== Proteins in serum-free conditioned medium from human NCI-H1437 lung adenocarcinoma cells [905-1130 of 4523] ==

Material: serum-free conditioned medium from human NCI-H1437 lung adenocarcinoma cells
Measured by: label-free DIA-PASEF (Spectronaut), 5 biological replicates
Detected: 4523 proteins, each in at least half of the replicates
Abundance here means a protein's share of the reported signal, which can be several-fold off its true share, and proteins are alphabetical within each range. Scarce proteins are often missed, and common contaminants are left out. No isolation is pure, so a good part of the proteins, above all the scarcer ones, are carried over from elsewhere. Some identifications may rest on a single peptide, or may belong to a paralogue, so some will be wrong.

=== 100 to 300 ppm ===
gene	description	usual_location
ABCE1	ATP-binding cassette sub-family E member 1	cytoplasm and mitochondrion
ACO1	Cytoplasmic aconitate hydratase	cytoplasm and cytosol
ACTA2/ACTG2	Actin, aortic smooth muscle	cytoplasm and cytoskeleton
ACTR1B	Beta-centractin	cytoplasm and cytoskeleton
ADI1	Acireductone dioxygenase	cytoplasm and nucleus
AK1	Adenylate kinase isoenzyme 1	cytoplasm
AP1B1	AP-1 complex subunit beta-1	Golgi and cytoplasmic vesicle
AP2B1	AP-2 complex subunit beta	cell membrane and membrane
API5	Apoptosis inhibitor 5	nucleus and cytoplasm
ARHGEF40	Rho guanine nucleotide exchange factor 40	cytoplasm
ARPIN	Arpin	cell projection and lamellipodium
ATP1B3	Sodium/potassium-transporting ATPase subunit beta-3	apical cell membrane and basolateral cell membrane
ATP2B1	Plasma membrane calcium-transporting ATPase 1	cell membrane and basolateral cell membrane
ATP6V1A	V-type proton ATPase catalytic subunit A	cytoplasm and cytosol
ATXN2L	Ataxin-2-like protein	membrane and cytoplasm
BPIFB1	BPI fold-containing family B member 1	secreted
BZW1	eIF5-mimic protein 2	
CAD	Multifunctional protein CAD	cytoplasm and nucleus
CAPN2	Calpain-2 catalytic subunit	cytoplasm and cell membrane
CAPRIN1	Caprin-1	cytoplasm and cytoplasmic ribonucleoprotein granule
CARHSP1	Calcium-regulated heat-stable protein 1	cytoplasm and p-body
CARS1	Cysteine--tRNA ligase, cytoplasmic	cytoplasm
CCN1	CCN family member 1	secreted
CD47	Leukocyte surface antigen CD47	cell membrane
CDC37	Hsp90 co-chaperone Cdc37	cytoplasm
CDK1	Cyclin-dependent kinase 1	nucleus and cytoplasm
CELSR2	Cadherin EGF LAG seven-pass G-type receptor 2	cell membrane
CHCHD2	Coiled-coil-helix-coiled-coil-helix domain-containing protein 2	nucleus and mitochondrion
CHMP1A	Charged multivesicular body protein 1a	cytoplasm and endosome membrane
CHST11	Carbohydrate sulfotransferase 11	Golgi
CHST14	Carbohydrate sulfotransferase 14	Golgi
COL2A1	Collagen alpha-1(II) chain	secreted and extracellular space
COL4A1	Collagen alpha-1(IV) chain	secreted and extracellular space
COL6A1	Collagen alpha-1(VI) chain	secreted and extracellular space
COLGALT1	Procollagen galactosyltransferase 1	endoplasmic reticulum
CORO1C	Coronin-1C	cell membrane and cell projection
CPNE3	Copine-3	nucleus and cytoplasm
CPSF1	Cleavage and polyadenylation specificity factor subunit 1	nucleus and nucleoplasm
CPSF6	Cleavage and polyadenylation specificity factor subunit 6	nucleus and nucleoplasm
CSTF2	Cleavage stimulation factor subunit 2	nucleus
CUTC	Copper homeostasis protein cutC homolog	cytoplasm and nucleus
DAZAP1	DAZ-associated protein 1	cytoplasm and nucleus
DCUN1D1	DCN1-like protein 1	nucleus and cytoplasm
DDX21	Nucleolar RNA helicase 2	nucleus and nucleolus
DEFB1	Beta-defensin 1	secreted and membrane
DNAJA2	DnaJ homolog subfamily A member 2	membrane
DNPEP	Aspartyl aminopeptidase	cytoplasm
DTYMK	Thymidylate kinase	
ECM1	Extracellular matrix protein 1	secreted and extracellular space
EEF1E1	Eukaryotic translation elongation factor 1 epsilon-1	cytoplasm and cytosol
EIF2S2	Eukaryotic translation initiation factor 2 subunit 2	cytoplasm and cytosol
EIF3A	Eukaryotic translation initiation factor 3 subunit A	cytoplasm
EIF3L	Eukaryotic translation initiation factor 3 subunit L	cytoplasm
EIF4A3	Eukaryotic initiation factor 4A-III	nucleus and cytoplasm
EIF4G1	Eukaryotic translation initiation factor 4 gamma 1	cytoplasm and nucleus
ELOB	Elongin-B	nucleus
ELOC	Elongin-C	nucleus
ENAH	Protein enabled homolog	cytoplasm and cytoskeleton
EPCAM	Epithelial cell adhesion molecule	lateral cell membrane and cell junction
EPHX1	Epoxide hydrolase 1	microsome membrane and endoplasmic reticulum
EWSR1	RNA-binding protein EWS	nucleus and cytoplasm
FAM20C	Extracellular serine/threonine protein kinase FAM20C	Golgi and secreted
FKBP1A	Peptidyl-prolyl cis-trans isomerase FKBP1A	cytoplasm and cytosol
GALNT12	Polypeptide N-acetylgalactosaminyltransferase 12	Golgi
GFPT1	Glutamine--fructose-6-phosphate aminotransferase [isomerizing] 1	
GFUS	GDP-L-fucose synthase	
GLB1	Beta-galactosidase	lysosome and cytoplasm
GLG1	Golgi apparatus protein 1	Golgi and cytoplasm
GLTP	Glycolipid transfer protein	cytoplasm
HARS1	Histidine--tRNA ligase, cytoplasmic	cytoplasm
HDAC2	Histone deacetylase 2	nucleus and cytoplasm
HMGB1	High mobility group protein B1	nucleus and chromosome
HMOX1	Heme oxygenase 1	endoplasmic reticulum
HNRNPDL	Heterogeneous nuclear ribonucleoprotein D-like	nucleus and cytoplasm
HNRNPM	Heterogeneous nuclear ribonucleoprotein M	nucleus and nucleolus
HNRNPR	Heterogeneous nuclear ribonucleoprotein R	nucleus and microsome
HNRNPU	Heterogeneous nuclear ribonucleoprotein U	nucleus and chromosome
HS6ST1	Heparan-sulfate 6-O-sulfotransferase 1	membrane
HSPA4L	Heat shock 70 kDa protein 4L	cytoplasm and nucleus
HSPB1	Heat shock protein beta-1	cytoplasm and nucleus
ICOSLG	ICOS ligand	cell membrane
IDUA	Alpha-L-iduronidase	lysosome
IL1R2	Interleukin-1 receptor type 2	secreted and cell membrane
IL1RAP	Interleukin-1 receptor accessory protein	cell membrane and secreted
IL1RAPL1	Interleukin-1 receptor accessory protein-like 1	cell membrane and cytoplasm
ILF3	Interleukin enhancer-binding factor 3	nucleus and nucleolus
IMPA2	Inositol monophosphatase 2	cytoplasm
INSL4	Early placenta insulin-like peptide	secreted
IPO4	Importin-4	cytoplasm and nucleus
ISOC1	Isochorismatase domain-containing protein 1	
ITGA3	Integrin alpha-3	cell membrane and cell projection
KIF23	Kinesin-like protein KIF23	nucleus and cytoplasm
KPNA2	Importin subunit alpha-1	cytoplasm and nucleus
KTN1	Kinectin	endoplasmic reticulum
LACTB2	Endoribonuclease LACTB2	mitochondrion
LAMB2	Laminin subunit beta-2	secreted and extracellular space
LAMP1	Lysosome-associated membrane glycoprotein 1	lysosome and endosome membrane
LANCL1	Glutathione S-transferase LANCL1	cytoplasm and cell membrane
LARP1	La-related protein 1	cytoplasm and cytoplasmic granule
LARS1	Leucine--tRNA ligase, cytoplasmic	cytoplasm
LIPH	Lipase member H	secreted and cell membrane
LRP5	Low-density lipoprotein receptor-related protein 5	membrane and endoplasmic reticulum
LRP8	Low-density lipoprotein receptor-related protein 8	cell membrane and secreted
LSM8	U6 snRNA-associated Sm-like protein LSm8	nucleus
MACROH2A1	Core histone macro-H2A.1	nucleus and chromosome
MAD2L1	Mitotic spindle assembly checkpoint protein MAD2A	nucleus and chromosome
MAN2A1	Alpha-mannosidase 2	Golgi
MAP2K2	Dual specificity mitogen-activated protein kinase kinase 2	cytoplasm and membrane
MARS1	Methionine--tRNA ligase, cytoplasmic	cytoplasm and cytosol
MAT2B	Methionine adenosyltransferase 2 subunit beta	
MATN2	Matrilin-2	secreted
MCM2	DNA replication licensing factor MCM2	nucleus and chromosome
MCM6	DNA replication licensing factor MCM6	nucleus and chromosome
MGAT1	Alpha-1,3-mannosyl-glycoprotein 2-beta-N-acetylglucosaminyltransferase	Golgi and cytoplasm
MIEN1	Migration and invasion enhancer 1	cytoplasm and cytosol
MIX23	Protein MIX23	
MPZL1	Myelin protein zero-like protein 1	membrane
MYOF	Myoferlin	cell membrane and nucleus
NAA10	N-alpha-acetyltransferase 10	cytoplasm and nucleus
NARS1	Asparagine--tRNA ligase, cytoplasmic	cytoplasm
NASP	Nuclear autoantigenic sperm protein	cytoplasm and nucleus
NECTIN2	Nectin-2	cell membrane
NLN	Neurolysin, mitochondrial	mitochondrion and cytoplasm
NRAS	GTPase NRas	cell membrane and Golgi
NSFL1C	NSFL1 cofactor p47	nucleus and Golgi
NUDCD2	NudC domain-containing protein 2	chromosome and centromere
OCIAD1	OCIA domain-containing protein 1	endosome
OTUB1	Ubiquitin thioesterase OTUB1	cytoplasm
PAFAH1B2	Platelet-activating factor acetylhydrolase IB subunit alpha2	cytoplasm
PCBP1	Poly(rC)-binding protein 1	nucleus and cytoplasm
PCBP2	Poly(rC)-binding protein 2	nucleus and cytoplasm
PCK2	Phosphoenolpyruvate carboxykinase [GTP], mitochondrial	mitochondrion
PDCD10	Programmed cell death protein 10	cytoplasm and Golgi
PDCD6	Programmed cell death protein 6	endoplasmic reticulum and cytoplasmic vesicle
PFDN1	Prefoldin subunit 1	
PFDN2	Prefoldin subunit 2	nucleus and cytoplasm
PFDN4	Prefoldin subunit 4	nucleus and cytoplasm
PFDN5	Prefoldin subunit 5	nucleus and cytoplasm
PFKM	ATP-dependent 6-phosphofructokinase, muscle type	cytoplasm
PGM3	Phosphoacetylglucosamine mutase	
PLA2G15	Lysosomal phospholipase A and acyltransferase	lysosome and secreted
PLAA	Phospholipase A-2-activating protein	nucleus and cytoplasm
PLS1	Plastin-1	cytoplasm and cell projection
PNPO	Pyridoxine-5'-phosphate oxidase	
PPIC	Peptidyl-prolyl cis-trans isomerase C	cytoplasm
PPP1CB	Serine/threonine-protein phosphatase PP1-beta catalytic subunit	cytoplasm and nucleus
PRDX5	Peroxiredoxin-5, mitochondrial	mitochondrion and cytoplasm
PRPS1	Ribose-phosphate pyrophosphokinase 1	
PRSS22	Brain-specific serine protease 4	secreted
PSMC4	26S proteasome regulatory subunit 6B	cytoplasm and nucleus
PSMC5	26S proteasome regulatory subunit 8	cytoplasm and nucleus
PSMD11	26S proteasome non-ATPase regulatory subunit 11	nucleus and cytoplasm
PSMD14	26S proteasome non-ATPase regulatory subunit 14	
PSMD4	26S proteasome non-ATPase regulatory subunit 4	
PSMD6	26S proteasome non-ATPase regulatory subunit 6	
PSMD9	26S proteasome non-ATPase regulatory subunit 9	
PSPH	Phosphoserine phosphatase	cytoplasm and cytosol
PTK7	Inactive tyrosine-protein kinase 7	membrane and cell junction
PTPRU	Receptor-type tyrosine-protein phosphatase U	cell junction and cell membrane
PXDN	Peroxidasin homolog	secreted and extracellular space
PYGB	Glycogen phosphorylase, brain form	
QDPR	Dihydropteridine reductase	
RAB13	Ras-related protein Rab-13	cell membrane and cytoplasmic vesicle membrane
RACGAP1	Rac GTPase-activating protein 1	nucleus and cytoplasm
RALB	Ras-related protein Ral-B	cell membrane and midbody
RANGAP1	Ran GTPase-activating protein 1	cytoplasm and nucleus
RAP2B	Ras-related protein Rap-2b	recycling endosome membrane
RCC2	Protein RCC2	nucleus and nucleolus
RPL21	Large ribosomal subunit protein eL21	cytoplasm and cytosol
RPL23	Large ribosomal subunit protein uL14	cytoplasm
RPL26	Large ribosomal subunit protein uL24	cytoplasm
RPL27A	Large ribosomal subunit protein uL15	cytoplasm
RPL3	Large ribosomal subunit protein uL3	nucleus and nucleolus
RPL35	Large ribosomal subunit protein uL29	cytoplasm
RPS11	Small ribosomal subunit protein uS17	cytoplasm and nucleus
RPS13	Small ribosomal subunit protein uS15	cytoplasm and nucleus
RPS27	Small ribosomal subunit protein eS27	cytoplasm and nucleus
RPS27L	Ribosomal protein eS27-like	
RSL1D1	Ribosomal L1 domain-containing protein 1	nucleus and nucleolus
RSPO3	R-spondin-3	secreted
RTCB	RNA-splicing ligase RtcB homolog	nucleus and cytoplasm
S100A4	Protein S100-A4	secreted and nucleus
SEPTIN2	Septin-2	cytoplasm and cytoskeleton
SEPTIN7	Septin-7	cytoplasm and chromosome
SGCE	Epsilon-sarcoglycan	cell membrane and sarcolemma
SH3BGRL3	SH3 domain-binding glutamic acid-rich-like protein 3	cytoplasm and cytosol
SHTN1	Shootin-1	perikaryon and cell projection
SLC16A3	Monocarboxylate transporter 4	cell membrane and basolateral cell membrane
SLC39A10	Zinc transporter ZIP10	cell membrane and apical cell membrane
SNRPA1	U2 small nuclear ribonucleoprotein A'	nucleus
SNRPD3	Small nuclear ribonucleoprotein Sm D3	cytoplasm and cytosol
SNX12	Sorting nexin-12	membrane
SNX2	Sorting nexin-2	early endosome membrane and cell projection
SOD3	Extracellular superoxide dismutase [Cu-Zn]	secreted and extracellular space
SRM	Spermidine synthase	
SRSF2	Serine/arginine-rich splicing factor 2	nucleus and nucleoplasm
SRSF3	Serine/arginine-rich splicing factor 3	nucleus and cytoplasm
SRSF9	Serine/arginine-rich splicing factor 9	nucleus
STK26	Serine/threonine-protein kinase 26	cytoplasm and Golgi
SUGT1	Protein SGT1 homolog	cytoplasm and nucleus
SYT12	Synaptotagmin-12	cytoplasmic vesicle and secretory vesicle
TATDN1	Deoxyribonuclease TATDN1	nucleus
TES	Testin	cytoplasm and cell junction
TFF3	Trefoil factor 3	secreted and extracellular space
THSD4	Thrombospondin type-1 domain-containing protein 4	secreted and extracellular space
TIPRL	TIP41-like protein	cytoplasm
TNFRSF21	Tumor necrosis factor receptor superfamily member 21	cell membrane
TNPO1	Transportin-1	cytoplasm and nucleus
TP53I3	Quinone oxidoreductase PIG3	
TPD52L2	Tumor protein D54	
TSHR	Thyrotropin receptor	cell membrane and basolateral cell membrane
TTC1	Tetratricopeptide repeat protein 1	
TXNL1	Thioredoxin-like protein 1	cytoplasm and nucleus
TXNRD2	Thioredoxin reductase 2, mitochondrial	mitochondrion
UBA5	Ubiquitin-like modifier-activating enzyme 5	cytoplasm and nucleus
UBE2A	Ubiquitin-conjugating enzyme E2 A	late endosome and lysosome
UBE2M	NEDD8-conjugating enzyme Ubc12	
UBE2V2	Ubiquitin-conjugating enzyme E2 variant 2	
UCHL5	Ubiquitin carboxyl-terminal hydrolase isozyme L5	cytoplasm and nucleus
UGGT1	UDP-glucose:glycoprotein glucosyltransferase 1	endoplasmic reticulum
USP14	Ubiquitin carboxyl-terminal hydrolase 14	cytoplasm and cell membrane
VARS1	Valine--tRNA ligase	
VIM	Vimentin	cytoplasm and cytoskeleton
VWA1	von Willebrand factor A domain-containing protein 1	secreted and extracellular space
XPNPEP1	Xaa-Pro aminopeptidase 1	cytoplasm and cytosol
ZNF207	BUB3-interacting and GLEBS motif-containing protein ZNF207	nucleus and chromosome